Title: Protein abundance in human early-stage non-small cell lung cancer tumour tissue (1 to 199 of 6593)

Tumour tissue from patients with early-stage non-small cell lung cancer (NSCLC), the commonest form of lung cancer, was analysed by data-independent acquisition mass spectrometry. Proteins were extracted from each tumour and quantified against a spectral library built from pooled tumour peptides. The cohort was assembled to show that proteomics can classify NSCLC into subtypes in a clinical setting.

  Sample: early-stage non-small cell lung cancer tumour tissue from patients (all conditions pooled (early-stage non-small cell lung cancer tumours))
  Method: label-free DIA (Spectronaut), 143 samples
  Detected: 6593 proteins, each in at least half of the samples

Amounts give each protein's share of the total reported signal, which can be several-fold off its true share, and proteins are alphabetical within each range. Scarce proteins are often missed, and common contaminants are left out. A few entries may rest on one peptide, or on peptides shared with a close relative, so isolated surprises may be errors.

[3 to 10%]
Gene	Protein
ALB	Albumin

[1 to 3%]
Gene	Description
GAPDH	Glyceraldehyde-3-phosphate dehydrogenase
HBA1	Hemoglobin subunit alpha
HBB	Hemoglobin subunit beta
VIM	Vimentin

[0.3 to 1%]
Gene	Description
ALDOA	Fructose-bisphosphate aldolase A
ANXA2	Annexin A2
ATP5F1A	ATP synthase F(1) complex subunit alpha, mitochondrial
CFL1	Cofilin-1
EEF1A1	Elongation factor 1-alpha 1
ENO1	Alpha-enolase
FLNA	Filamin-A
GSTP1	Glutathione S-transferase P
H1-5	Histone H1.5
H4C1	Histone H4
HNRNPA2B1	Heterogeneous nuclear ribonucleoproteins A2/B1
HSP90AA1	Heat shock protein HSP 90-alpha
HSP90AB1	Heat shock protein HSP 90-beta
HSP90B1	Endoplasmin
HSPA5	Endoplasmic reticulum chaperone BiP
HSPA8	Heat shock cognate 71 kDa protein
HSPB1	Heat shock protein beta-1
IGHA1	Immunoglobulin heavy constant alpha 1
IGHG1	Immunoglobulin heavy constant gamma 1
KRT18	Keratin, type I cytoskeletal 18
KRT19	Keratin, type I cytoskeletal 19
KRT8	Keratin, type II cytoskeletal 8
LMNA	Prelamin-A/C
MDH2	Malate dehydrogenase, mitochondrial
MYH9	Myosin-9
PDIA3	Protein disulfide-isomerase A3
PGK1	Phosphoglycerate kinase 1
PKM	Pyruvate kinase PKM
PPIA	Peptidyl-prolyl cis-trans isomerase A
PRDX1	Peroxiredoxin-1
RPS3	Small ribosomal subunit protein uS3
TF	Serotransferrin
TGM2	Protein-glutamine gamma-glutamyltransferase 2
TPI1	Triosephosphate isomerase
TUBB	Tubulin beta chain
TUBB4B	Tubulin beta-4B chain
YWHAZ	14-3-3 protein zeta/delta

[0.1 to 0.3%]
Gene	Name
ACTN4	Alpha-actinin-4
ACTR3	Actin-related protein 3
AHNAK	Neuroblast differentiation-associated protein AHNAK
ANXA1	Annexin A1
ANXA5	Annexin A5
APCS	Serum amyloid P-component
APOA1	Apolipoprotein A-I
ARHGDIA	Rho GDP-dissociation inhibitor 1
ATP5F1B	ATP synthase F(1) complex subunit beta, mitochondrial
BGN	Biglycan
C3	Complement C3
C4orf33	UPF0462 protein C4orf33
CA1	Carbonic anhydrase 1
CAP1	Adenylyl cyclase-associated protein 1
CLIC1	Chloride intracellular channel protein 1
CLTC	Clathrin heavy chain 1
CNDP2	Cytosolic non-specific dipeptidase
COL6A1	Collagen alpha-1(VI) chain
COL6A2	Collagen alpha-2(VI) chain
COL6A3	Collagen alpha-3(VI) chain
DCN	Decorin
DUOXA2	Dual oxidase maturation factor 2
EEF1D	Elongation factor 1-delta
EEF1G	Elongation factor 1-gamma
EEF2	Elongation factor 2
FGB	Fibrinogen beta chain
FGG	Fibrinogen gamma chain
FN1	Fibronectin
FTL	Ferritin light chain
GANAB	Neutral alpha-glucosidase AB
GSN	Gelsolin
GSTO1	Glutathione S-transferase omega-1
HBD	Hemoglobin subunit delta
HIST2H3PS2	histone cluster 2 H3 pseudogene 2
HMGB1	High mobility group protein B1
HNRNPK	Heterogeneous nuclear ribonucleoprotein K
HP	Haptoglobin
HPX	Hemopexin
HSPA1A	Heat shock 70 kDa protein 1A
HSPA9	Stress-70 protein, mitochondrial
IDH1	Isocitrate dehydrogenase [NADP] cytoplasmic
IGHG2	Immunoglobulin heavy constant gamma 2
IGKC	immunoglobulin kappa constant
IGLL5	Immunoglobulin lambda-like polypeptide 5
IQGAP1	Ras GTPase-activating-like protein IQGAP1
KRT7	Keratin, type II cytoskeletal 7
LCP1	Plastin-2
LDHA	L-lactate dehydrogenase A chain
LDHB	L-lactate dehydrogenase B chain
MACROH2A1	Core histone macro-H2A.1
MDH1	Malate dehydrogenase, cytoplasmic
MOCOS	Molybdenum cofactor sulfurase
MSN	Moesin
MYL6	Myosin light polypeptide 6
NCL	Nucleolin
P4HB	Protein disulfide-isomerase
PARK7	Parkinson disease protein 7
PCBP1	Poly(rC)-binding protein 1
PCNT	Pericentrin
PDIA4	Protein disulfide-isomerase A4
PDIA6	Protein disulfide-isomerase A6
PFN1	Profilin-1
PGD	6-phosphogluconate dehydrogenase, decarboxylating
POSTN	Periostin
PPA1	Inorganic pyrophosphatase
PPIB	Peptidyl-prolyl cis-trans isomerase B
PRDX2	Peroxiredoxin-2
PRDX6	Peroxiredoxin-6
PSME1	Proteasome activator complex subunit 1
RAN	GTP-binding nuclear protein Ran
RNH1	Ribonuclease inhibitor
RPL11	Large ribosomal subunit protein uL5
RPL12	Large ribosomal subunit protein uL11
RPL22	Large ribosomal subunit protein eL22
RPL27	Large ribosomal subunit protein eL27
RPL29	Large ribosomal subunit protein eL29
RPL7	Large ribosomal subunit protein uL30
RPL7A	Large ribosomal subunit protein eL8
RPS27	Small ribosomal subunit protein eS27
RPS28	Small ribosomal subunit protein eS28
RPS9	Small ribosomal subunit protein uS4
RTTN	Rotatin
SENP2	Sentrin-specific protease 2
SERPINA1	Alpha-1-antitrypsin
SERPINA3	Alpha-1-antichymotrypsin
TAGLN	Transgelin
TALDO1	Transaldolase
TKT	Transketolase
TXN	Thioredoxin
UBA1	Ubiquitin-like modifier-activating enzyme 1
VAT1	Synaptic vesicle membrane protein VAT-1 homolog
VCP	Transitional endoplasmic reticulum ATPase
VDAC1	Non-selective voltage-gated ion channel VDAC1
WDR87	WD repeat-containing protein 87
XRCC5	X-ray repair cross-complementing protein 5

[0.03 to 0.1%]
Gene name	Name
A2M	Alpha-2-macroglobulin
ACTR2	Actin-related protein 2
ADH5	Alcohol dehydrogenase class-3
AK2	Adenylate kinase 2, mitochondrial
ANKRD11	Ankyrin repeat domain-containing protein 11
APEX1	DNA repair nuclease/redox regulator APEX1
CALD1	Caldesmon
CALU	Calumenin
CANX	Calnexin
CAPZB	F-actin-capping protein subunit beta
CAT	Catalase
CCDC150	Coiled-coil domain-containing protein 150
CCT8	T-complex protein 1 subunit theta
CS	Citrate synthase, mitochondrial
ERP29	Endoplasmic reticulum resident protein 29
FGA	Fibrinogen alpha chain
GDI2	Rab GDP dissociation inhibitor beta
H2AJ/H2AC4/H2AC6/…	Histone H2A.J
HNRNPU	Heterogeneous nuclear ribonucleoprotein U
HSPD1	60 kDa heat shock protein, mitochondrial
HYDIN	Hydrocephalus-inducing protein homolog
HYOU1	Hypoxia up-regulated protein 1
IGHG4	Immunoglobulin heavy constant gamma 4
IGHM	Immunoglobulin heavy constant mu
IGKV1-33/IGKV1D-33	Immunoglobulin kappa variable 1-33
LAP3	Cytosol aminopeptidase
LASP1	LIM and SH3 domain protein 1
LTA4H	Leukotriene A-4 hydrolase
LUM	Lumican
MGST2	Microsomal glutathione S-transferase 2
MRPS18A	Large ribosomal subunit protein mL66
MVP	Major vault protein
ORM1	Alpha-1-acid glycoprotein 1
PCLO	Protein piccolo
PEBP1	Phosphatidylethanolamine-binding protein 1
PHB1	Prohibitin 1
PRDX5	Peroxiredoxin-5, mitochondrial
PSME2	Proteasome activator complex subunit 2
RAB7A	Ras-related protein Rab-7a
RPL13A	Large ribosomal subunit protein uL13
RPL17	Large ribosomal subunit protein uL22
RPL18	Large ribosomal subunit protein eL18
RPL23A	Large ribosomal subunit protein uL23
RPL4	Large ribosomal subunit protein uL4
RPN1	Dolichyl-diphosphooligosaccharide--protein glycosyltransferase subunit 1
RPS16	Small ribosomal subunit protein uS9
RPS18	Small ribosomal subunit protein uS13
RPS25	Small ribosomal subunit protein eS25
RPS6	Small ribosomal subunit protein eS6
RPSA	Small ribosomal subunit protein uS2
SERPINB1	Leukocyte elastase inhibitor
SERPINH1	Serpin H1
SFPQ	Splicing factor, proline- and glutamine-rich
SUMO2/SUMO3/SUMO4	Small ubiquitin-related modifier 2
TLN1	Talin-1
TUFM	Elongation factor Tu, mitochondrial
TXNDC5	Thioredoxin domain-containing protein 5
TYMP	Thymidine phosphorylase
VCL	Vinculin
VDAC2	Non-selective voltage-gated ion channel VDAC2
VTN	Vitronectin
WDR1	WD repeat-containing protein 1

Glycolytic enzymes such as GAPDH, pyruvate kinase, phosphoglycerate kinase, aldolase A, triosephosphate isomerase and alpha-enolase rank near the top, along with the simple-epithelial keratins 8, 18 and 19 that mark carcinoma cells and vimentin from stroma and mesenchymal cells. Albumin, haemoglobin, serotransferrin and immunoglobulins are also prominent, reflecting blood and plasma retained in the resected tissue.